Title: ArfGAP with FG repeats 2 (AGFG2) in Macaca fascicularis

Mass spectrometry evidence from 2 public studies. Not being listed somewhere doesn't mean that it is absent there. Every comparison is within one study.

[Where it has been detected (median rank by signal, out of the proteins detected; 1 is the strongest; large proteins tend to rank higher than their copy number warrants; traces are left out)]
• spinal cord: no. 2600 of 5200 (1 study)
• cerebral cortex: no. 3600 of 5300 (1 study)

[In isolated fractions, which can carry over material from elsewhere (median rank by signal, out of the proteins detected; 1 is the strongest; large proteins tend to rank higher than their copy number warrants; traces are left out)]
• cerebral cortex, synaptosomes: no. 1700 of 7900 (1 study)